Nuclear pore-enriched fraction of parental human DLD-1 colon cancer cells (label-free) (1 to 247 of 2225)

DLD-1 is a human colorectal adenocarcinoma cell line. To enrich nuclear pore complexes, cells were permeabilised with Triton X-100 and a low dose of SDS, treated with RNase, and the remaining insoluble material was eluted from the plate with the zwitterionic detergent Empigen BB. This sample comes from unmodified, untreated parental cells and serves as a baseline for the degron-tagged lines.

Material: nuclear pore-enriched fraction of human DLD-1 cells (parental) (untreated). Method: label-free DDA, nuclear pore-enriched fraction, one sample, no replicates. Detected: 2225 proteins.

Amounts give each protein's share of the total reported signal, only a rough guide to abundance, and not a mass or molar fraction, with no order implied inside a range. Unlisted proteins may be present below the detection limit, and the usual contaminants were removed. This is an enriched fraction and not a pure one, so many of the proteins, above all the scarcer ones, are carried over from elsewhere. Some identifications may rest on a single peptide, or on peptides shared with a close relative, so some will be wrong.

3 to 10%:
• AHNAK Neuroblast differentiation-associated protein AHNAK | annotated in: nucleus
• GAPDH Glyceraldehyde-3-phosphate dehydrogenase | annotated in: cytoplasm and cytosol
• LMNA Prelamin-A/C | annotated in: nucleus and nucleoplasm
• PLEC Plectin | annotated in: cytoplasm and cytoskeleton

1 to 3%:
• DSP Desmoplakin | annotated in: cell junction and desmosome
• FLNA Filamin-A | annotated in: cytoplasm and cell cortex
• HNRNPL Heterogeneous nuclear ribonucleoprotein L | annotated in: nucleus and nucleoplasm
• LMNB1 Lamin-B1 | annotated in: nucleus
• NONO Non-POU domain-containing octamer-binding protein | annotated in: nucleus and nucleolus
• PARP1 Poly [ADP-ribose] polymerase 1 | annotated in: chromosome and nucleus
• RCC2 Protein RCC2 | annotated in: nucleus and nucleolus
• SFPQ Splicing factor, proline- and glutamine-rich | annotated in: nucleus and cytoplasm
• SPTBN1 Spectrin beta chain, non-erythrocytic 1 | annotated in: cytoplasm and cytoskeleton

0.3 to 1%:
• CORO1A Coronin-1A | annotated in: cytoplasm and cytoskeleton
• CORO1B Coronin-1B | annotated in: cytoplasm and cytoskeleton
• CORO1C Coronin-1C | annotated in: cell membrane and cell projection
• CTTN Src substrate cortactin | annotated in: cytoplasm and cytoskeleton
• DDX17 Probable ATP-dependent RNA helicase DDX17 | annotated in: nucleus and nucleolus
• DDX21 Nucleolar RNA helicase 2 | annotated in: nucleus and nucleolus
• DDX5 Probable ATP-dependent RNA helicase DDX5 | annotated in: nucleus and nucleolus
• DSG2 Desmoglein-2 | annotated in: cell membrane and cell junction
• FLNB Filamin-B | annotated in: cytoplasm and cell cortex
• FUS RNA-binding protein FUS | annotated in: nucleus
• HNRNPA0 Heterogeneous nuclear ribonucleoprotein A0 | annotated in: nucleus
• HNRNPA1 Heterogeneous nuclear ribonucleoprotein A1 | annotated in: nucleus and cytoplasm
• HNRNPA2B1 Heterogeneous nuclear ribonucleoproteins A2/B1 | annotated in: nucleus and nucleoplasm
• HNRNPA3 Heterogeneous nuclear ribonucleoprotein A3 | annotated in: nucleus
• HNRNPC Heterogeneous nuclear ribonucleoproteins C1/C2 | annotated in: nucleus
• HNRNPR Heterogeneous nuclear ribonucleoprotein R | annotated in: nucleus and microsome
• HNRNPU Heterogeneous nuclear ribonucleoprotein U | annotated in: nucleus and chromosome
• HSPA5 Endoplasmic reticulum chaperone BiP | annotated in: endoplasmic reticulum and melanosome
• ILF3 Interleukin enhancer-binding factor 3 | annotated in: nucleus and nucleolus
• KHDRBS1 KH domain-containing, RNA-binding, signal transduction-associated protein 1 | annotated in: nucleus and cytoplasm
• LIMA1 LIM domain and actin-binding protein 1 | annotated in: cytoplasm and cell junction
• LMNB2 Lamin-B2 | annotated in: nucleus
• LRWD1 Leucine-rich repeat and WD repeat-containing protein 1 | annotated in: nucleus and chromosome
• MAP4 Microtubule-associated protein 4 | annotated in: cytoplasm and cytoskeleton
• MISP Mitotic interactor and substrate of PLK1 | annotated in: cell junction and focal adhesion
• MYH9 Myosin-9 | annotated in: cytoplasm and cytoskeleton
• NOP56 Nucleolar protein 56 | annotated in: nucleus and nucleolus
• NPM1 Nucleophosmin | annotated in: nucleus and nucleolus
• NT5E 5'-nucleotidase | annotated in: cell membrane
• PPIA Peptidyl-prolyl cis-trans isomerase A | annotated in: cytoplasm and secreted
• PPL Periplakin | annotated in: cell junction and desmosome
• PRPF8 Pre-mRNA-processing-splicing factor 8 | annotated in: nucleus
• PTBP1 Polypyrimidine tract-binding protein 1 | annotated in: nucleus
• RBM14 RNA-binding protein 14 | annotated in: nucleus and nucleolus
• SEPTIN9 Septin-9 | annotated in: cytoplasm and cytoskeleton
• SMCHD1 Structural maintenance of chromosomes flexible hinge domain-containing protein 1 | annotated in: chromosome
• SNRNP200 U5 small nuclear ribonucleoprotein 200 kDa helicase | annotated in: nucleus
• SPTAN1 Spectrin alpha chain, non-erythrocytic 1 | annotated in: cytoplasm and cytoskeleton
• SYNCRIP Heterogeneous nuclear ribonucleoprotein Q | annotated in: cytoplasm and microsome
• TOP2A DNA topoisomerase 2-alpha | annotated in: cytoplasm and nucleus
• TPR Nucleoprotein TPR | annotated in: nucleus and nuclear pore complex

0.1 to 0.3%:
• ACIN1 Apoptotic chromatin condensation inducer in the nucleus | annotated in: nucleus and nucleoplasm
• ACTB Actin, cytoplasmic 1 | annotated in: cytoplasm and cytoskeleton
• ACTG1 Actin, cytoplasmic 2 | annotated in: cytoplasm and cytoskeleton
• ACTR2 Actin-related protein 2 | annotated in: cytoplasm and cytoskeleton
• ACTR3 Actin-related protein 3 | annotated in: cytoplasm and cytoskeleton
• ADD1 Alpha-adducin | annotated in: cytoplasm and cytoskeleton
• ALDOA Fructose-bisphosphate aldolase A | annotated in: cytoplasm and myofibril
• APEX1 DNA repair nuclease/redox regulator APEX1 | annotated in: nucleus and nucleolus
• ARID1A AT-rich interactive domain-containing protein 1A | annotated in: nucleus
• ARPC1B Actin-related protein 2/3 complex subunit 1B | annotated in: cytoplasm and cytoskeleton
• BUB3 Mitotic checkpoint protein BUB3 | annotated in: nucleus and chromosome
• CAPZA1 F-actin-capping protein subunit alpha-1 | annotated in: cytoplasm and cytoskeleton
• CAPZB F-actin-capping protein subunit beta | annotated in: cytoplasm and cytoskeleton
• CD2AP CD2-associated protein | annotated in: cytoplasm and cytoskeleton
• CGN Cingulin | annotated in: cell junction and tight junction
• CHD4 Chromodomain-helicase-DNA-binding protein 4 | annotated in: nucleus and cytoplasm
• CKAP4 Cytoskeleton-associated protein 4 | annotated in: endoplasmic reticulum and cell membrane
• CNN3 Calponin-3
• CRYZ Quinone oxidoreductase | annotated in: cytoplasm
• DDX23 Probable ATP-dependent RNA helicase DDX23 | annotated in: nucleus and chromosome
• DDX3X ATP-dependent RNA helicase DDX3X | annotated in: cell membrane and nucleus
• DEK Protein DEK | annotated in: nucleus
• DHX15 ATP-dependent RNA helicase DHX15 | annotated in: nucleus and nucleolus
• DHX9 ATP-dependent RNA helicase A | annotated in: nucleus and nucleoplasm
• DNMT1 DNA (cytosine-5)-methyltransferase 1 | annotated in: nucleus
• DYNC1H1 Cytoplasmic dynein 1 heavy chain 1 | annotated in: cytoplasm and cytoskeleton
• EFTUD2 116 kDa U5 small nuclear ribonucleoprotein component | annotated in: nucleus
• EIF2A Eukaryotic translation initiation factor 2A
• EML4 Echinoderm microtubule-associated protein-like 4 | annotated in: cytoplasm and cytoskeleton
• EPRS1 Bifunctional glutamate/proline--tRNA ligase | annotated in: cytoplasm and cytosol
• EWSR1 RNA-binding protein EWS | annotated in: nucleus and cytoplasm
• EZR Ezrin | annotated in: apical cell membrane and cell projection
• HCFC1 Host cell factor 1 | annotated in: cytoplasm and nucleus
• HMGA1 High mobility group protein HMG-I/HMG-Y | annotated in: nucleus and chromosome
• HMGB1 High mobility group protein B1 | annotated in: nucleus and chromosome
• HMGB2 High mobility group protein B2 | annotated in: nucleus and chromosome
• HNRNPK Heterogeneous nuclear ribonucleoprotein K | annotated in: cytoplasm and nucleus
• HSD17B4 Peroxisomal multifunctional enzyme type 2 | annotated in: peroxisome
• HSP90B1 Endoplasmin | annotated in: endoplasmic reticulum and sarcoplasmic reticulum lumen
• HSPA8 Heat shock cognate 71 kDa protein | annotated in: cytoplasm and melanosome
• ILF2 Interleukin enhancer-binding factor 2 | annotated in: nucleus and nucleolus
• JUP Junction plakoglobin | annotated in: cell junction and adherens junction
• KTN1 Kinectin | annotated in: endoplasmic reticulum
• LAD1 Ladinin-1 | annotated in: secreted and extracellular space
• LMO7 LIM domain only protein 7
• MCM2 DNA replication licensing factor MCM2 | annotated in: nucleus and chromosome
• MCM3 DNA replication licensing factor MCM3 | annotated in: nucleus and chromosome
• MCM4 DNA replication licensing factor MCM4 | annotated in: nucleus and chromosome
• MCM5 DNA replication licensing factor MCM5 | annotated in: nucleus and chromosome
• MCM6 DNA replication licensing factor MCM6 | annotated in: nucleus and chromosome
• MCM7 DNA replication licensing factor MCM7 | annotated in: nucleus and chromosome
• MDH2 Malate dehydrogenase, mitochondrial | annotated in: mitochondrion
• MYO1B Unconventional myosin-Ib
• MYO1C Unconventional myosin-Ic | annotated in: cytoplasm and nucleus
• NCL Nucleolin | annotated in: nucleus and nucleolus
• NOLC1 Nucleolar and coiled-body phosphoprotein 1 | annotated in: nucleus and nucleolus
• NOP58 Nucleolar protein 58 | annotated in: nucleus and nucleolus
• NUP133 Nuclear pore complex protein Nup133 | annotated in: nucleus and nuclear pore complex
• NUP153 Nuclear pore complex protein Nup153 | annotated in: nucleus and nuclear pore complex
• PCNA Proliferating cell nuclear antigen | annotated in: nucleus
• PDCD11 Protein RRP5 homolog | annotated in: nucleus and nucleolus
• PKP2 Plakophilin-2 | annotated in: nucleus and cell junction
• PPIB Peptidyl-prolyl cis-trans isomerase B | annotated in: virion and endoplasmic reticulum
• PRPF19 Pre-mRNA-processing factor 19 | annotated in: nucleus and nucleoplasm
• PRPF40A Pre-mRNA-processing factor 40 homolog A | annotated in: nucleus
• PSIP1 PC4 and SFRS1-interacting protein | annotated in: nucleus
• PSPC1 Paraspeckle component 1 | annotated in: nucleus and nucleolus
• RACK1 Small ribosomal subunit protein RACK1 | annotated in: cell membrane and cytoplasm
• RAE1 mRNA export factor RAE1 | annotated in: cytoplasm and nucleus
• RALY RNA-binding protein Raly | annotated in: nucleus
• RANBP2 E3 SUMO-protein ligase RanBP2 | annotated in: nucleus and nuclear pore complex
• RBBP4 Histone-binding protein RBBP4 | annotated in: nucleus and chromosome
• RBBP7 Histone-binding protein RBBP7 | annotated in: nucleus
• RBM25 RNA-binding protein 25 | annotated in: nucleus and cytoplasm
• RBMX RNA-binding motif protein, X chromosome | annotated in: nucleus
• RCC1 Regulator of chromosome condensation | annotated in: nucleus and chromosome
• RECQL ATP-dependent DNA helicase Q1 | annotated in: nucleus
• RRP9 U3 small nucleolar RNA-interacting protein 2 | annotated in: nucleus and nucleolus
• SAFB Scaffold attachment factor B1 | annotated in: nucleus
• SEPTIN11 Septin-11 | annotated in: cytoplasm and cytoskeleton
• SEPTIN2 Septin-2 | annotated in: cytoplasm and cytoskeleton
• SEPTIN7 Septin-7 | annotated in: cytoplasm and chromosome
• SF3B1 Splicing factor 3B subunit 1 | annotated in: nucleus
• SF3B2 Splicing factor 3B subunit 2 | annotated in: nucleus
• SF3B3 Splicing factor 3B subunit 3 | annotated in: nucleus
• SIPA1L1 Signal-induced proliferation-associated 1-like protein 1 | annotated in: cytoplasm and cytoskeleton
• SMARCA5 SWI/SNF-related matrix-associated actin-dependent regulator of chromatin subfamily A member 5 | annotated in: nucleus and chromosome
• SMARCC1 SWI/SNF complex subunit SMARCC1 | annotated in: nucleus and cytoplasm
• SMARCC2 SWI/SNF complex subunit SMARCC2 | annotated in: nucleus
• SMC1A Structural maintenance of chromosomes protein 1A | annotated in: nucleus and chromosome
• SMC3 Structural maintenance of chromosomes protein 3 | annotated in: nucleus and chromosome
• SNRNP70 U1 small nuclear ribonucleoprotein 70 kDa | annotated in: nucleus and nucleoplasm
• SRRM2 Serine/arginine repetitive matrix protein 2 | annotated in: nucleus
• SRSF3 Serine/arginine-rich splicing factor 3 | annotated in: nucleus and cytoplasm
• SSRP1 FACT complex subunit SSRP1 | annotated in: nucleus and nucleolus
• SUB1 Activated RNA polymerase II transcriptional coactivator p15 | annotated in: nucleus
• SUPT16H FACT complex subunit SPT16 | annotated in: nucleus and chromosome
• SVIL Supervillin | annotated in: cell membrane and cytoplasm
• TAF15 TATA-binding protein-associated factor 2N | annotated in: nucleus and cytoplasm
• TBL3 Transducin beta-like protein 3 | annotated in: nucleus and nucleolus
• TCOF1 Treacle protein | annotated in: nucleus and nucleolus
• THOC2 THO complex subunit 2 | annotated in: nucleus and cytoplasm
• THRAP3 Thyroid hormone receptor-associated protein 3 | annotated in: nucleus and nucleoplasm
• TJP1 Tight junction protein 1 | annotated in: cell membrane and cell junction
• TJP2 Tight junction protein 2 | annotated in: cell junction and adherens junction
• TOP1 DNA topoisomerase 1 | annotated in: nucleus and nucleolus
• TUBB Tubulin beta chain | annotated in: cytoplasm and cytoskeleton
• WDR36 WD repeat-containing protein 36

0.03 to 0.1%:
• ABCF1 ATP-binding cassette sub-family F member 1 | annotated in: cytoplasm and nucleus
• ACTL6A Actin-like protein 6A | annotated in: nucleus
• ADD3 Gamma-adducin | annotated in: cytoplasm and cytoskeleton
• ADNP Activity-dependent neuroprotector homeobox protein | annotated in: nucleus and chromosome
• ARPC1A Actin-related protein 2/3 complex subunit 1A | annotated in: cytoplasm and cytoskeleton
• BAIAP2 BAR/IMD domain-containing adapter protein 2 | annotated in: cytoplasm and membrane
• BAIAP2L1 BAR/IMD domain-containing adapter protein 2-like 1 | annotated in: cytoplasm and cytoskeleton
• BCLAF1 Bcl-2-associated transcription factor 1 | annotated in: cytoplasm and nucleus
• CBX5 Chromobox protein homolog 5 | annotated in: nucleus and chromosome
• CDC5L Cell division cycle 5-like protein | annotated in: nucleus and cytoplasm
• CHAMP1 Chromosome alignment-maintaining phosphoprotein 1 | annotated in: nucleus and chromosome
• CIRBP Cold-inducible RNA-binding protein | annotated in: nucleus and nucleoplasm
• CLTC Clathrin heavy chain 1 | annotated in: cytoplasmic vesicle membrane and membrane
• CPSF1 Cleavage and polyadenylation specificity factor subunit 1 | annotated in: nucleus and nucleoplasm
• CRYBG1 Beta/gamma crystallin domain-containing protein 1
• CSRP1 Cysteine and glycine-rich protein 1 | annotated in: nucleus
• DDB1 DNA damage-binding protein 1 | annotated in: cytoplasm and nucleus
• DDX1 ATP-dependent RNA helicase DDX1 | annotated in: nucleus and cytoplasm
• DKC1 H/ACA ribonucleoprotein complex subunit DKC1 | annotated in: nucleus and nucleolus
• DNM2 Dynamin-2 | annotated in: cytoplasm and cytoskeleton
• EPS8 Epidermal growth factor receptor kinase substrate 8 | annotated in: cytoplasm and cell cortex
• FAM98B Protein FAM98B | annotated in: nucleus and cytoplasm
• FAT1 Protocadherin Fat 1 | annotated in: cell membrane and nucleus
• FBL rRNA 2'-O-methyltransferase fibrillarin | annotated in: nucleus and nucleolus
• FKBP3 Peptidyl-prolyl cis-trans isomerase FKBP3 | annotated in: nucleus
• GDF15 Growth/differentiation factor 15 | annotated in: secreted
• GPRC5A Retinoic acid-induced protein 3 | annotated in: cell membrane and cytoplasmic vesicle membrane
• HEATR1 HEAT repeat-containing protein 1 | annotated in: nucleus and nucleolus
• HNRNPD Heterogeneous nuclear ribonucleoprotein D0 | annotated in: nucleus and cytoplasm
• HNRNPLL Heterogeneous nuclear ribonucleoprotein L-like
• KDM1A Lysine-specific histone demethylase 1A | annotated in: nucleus and chromosome
• KIF2A Kinesin-like protein KIF2A | annotated in: cytoplasm and cytoskeleton
• LIG3 DNA ligase 3 | annotated in: mitochondrion and nucleus
• LUZP1 Leucine zipper protein 1 | annotated in: cytoplasm and cytoskeleton
• MACF1 Microtubule-actin cross-linking factor 1, isoforms 1/2/3/4/5 | annotated in: cytoplasm and cytoskeleton
• MKI67 Proliferation marker protein Ki-67 | annotated in: chromosome and nucleus
• MPRIP Myosin phosphatase Rho-interacting protein | annotated in: cytoplasm and cytoskeleton
• MTA2 Metastasis-associated protein MTA2 | annotated in: nucleus
• MTHFD1 C-1-tetrahydrofolate synthase, cytoplasmic | annotated in: cytoplasm
• MTREX Exosome RNA helicase MTR4 | annotated in: nucleus and nucleoplasm
• MYO1D Unconventional myosin-Id | annotated in: cytoplasm and perikaryon
• NUMA1 Nuclear mitotic apparatus protein 1 | annotated in: nucleus and nucleoplasm
• NUP160 Nuclear pore complex protein Nup160 | annotated in: nucleus and nuclear pore complex
• NUP205 Nuclear pore complex protein Nup205 | annotated in: nucleus and nuclear pore complex
• NUP214 Nuclear pore complex protein Nup214 | annotated in: nucleus and nuclear pore complex
• NUP93 Nuclear pore complex protein Nup93 | annotated in: nucleus and nuclear pore complex
• NUP98 Nuclear pore complex protein Nup98-Nup96 | annotated in: nucleus and nuclear pore complex
• NXF1 Nuclear RNA export factor 1 | annotated in: nucleus and nucleoplasm
• PCNT Pericentrin | annotated in: cytoplasm and cytoskeleton
• PKM Pyruvate kinase PKM | annotated in: cytoplasm and nucleus
• POGZ Pogo transposable element with ZNF domain | annotated in: nucleus and chromosome
• POLR1A DNA-directed RNA polymerase I subunit RPA1 | annotated in: nucleus and nucleolus
• PRDX1 Peroxiredoxin-1 | annotated in: cytoplasm and melanosome
• PRKDC DNA-dependent protein kinase catalytic subunit | annotated in: nucleus and nucleolus
• PRPF6 Pre-mRNA-processing factor 6 | annotated in: nucleus and nucleoplasm
• PUF60 Poly(U)-binding-splicing factor PUF60 | annotated in: nucleus
• PWP2 Periodic tryptophan protein 2 homolog | annotated in: nucleus and nucleolus
• RAD50 DNA repair protein RAD50 | annotated in: nucleus and chromosome
• RBM39 RNA-binding protein 39 | annotated in: nucleus
• RPSA Small ribosomal subunit protein uS2 | annotated in: cell membrane and cytoplasm
• RRBP1 Ribosome-binding protein 1 | annotated in: endoplasmic reticulum
• RUVBL1 RuvB-like 1 | annotated in: nucleus and nucleoplasm
• SAFB2 Scaffold attachment factor B2 | annotated in: cytoplasm and nucleus
• SLC3A2 Amino acid transporter heavy chain SLC3A2 | annotated in: apical cell membrane and cell membrane
• SMARCA4 SWI/SNF-related matrix-associated actin-dependent regulator of chromatin subfamily A member 4 | annotated in: nucleus
• SMARCE1 SWI/SNF-related matrix-associated actin-dependent regulator of chromatin subfamily E member 1 | annotated in: nucleus
• SMC5 Structural maintenance of chromosomes protein 5 | annotated in: nucleus and chromosome
• SNRNP40 U5 small nuclear ribonucleoprotein 40 kDa protein | annotated in: nucleus
• SNW1 SNW domain-containing protein 1 | annotated in: nucleus
• SRRM1 Serine/arginine repetitive matrix protein 1 | annotated in: nucleus
• SUPT6H Transcription elongation factor SPT6 | annotated in: nucleus
• TASOR2 Protein TASOR 2
• TCERG1 Transcription elongation regulator 1 | annotated in: nucleus
• THOC1 THO complex subunit 1 | annotated in: nucleus and nucleoplasm
• TOP2B DNA topoisomerase 2-beta | annotated in: nucleus and nucleolus
• TP53BP1 TP53-binding protein 1 | annotated in: nucleus and chromosome
• TRIM28 Transcription intermediary factor 1-beta | annotated in: nucleus
• UACA Uveal autoantigen with coiled-coil domains and ankyrin repeats | annotated in: nucleus and cytoplasm
• UBTF Nucleolar transcription factor 1 | annotated in: nucleus and nucleolus
• UHRF1 E3 ubiquitin-protein ligase UHRF1 | annotated in: nucleus
• WDR3 WD repeat-containing protein 3 | annotated in: nucleus and nucleolus
• WDR43 WD repeat-containing protein 43 | annotated in: nucleus and nucleolus
• WDR5 WD repeat-containing protein 5 | annotated in: nucleus
• YLPM1 YLP motif-containing protein 1 | annotated in: nucleus
• ZNF638 Zinc finger protein 638 | annotated in: nucleus

Plectin, lamin A/C, AHNAK and GAPDH head the list, together with lamin B1, paraspeckle proteins SFPQ and NONO, PARP1 and numerous hnRNPs, which marks the material as a crude nuclear envelope and nuclear matrix preparation. The basket nucleoporin TPR is among the more abundant proteins. Junctional proteins such as desmoplakin and desmoglein-2 show that insoluble cell-surface structures co-purify.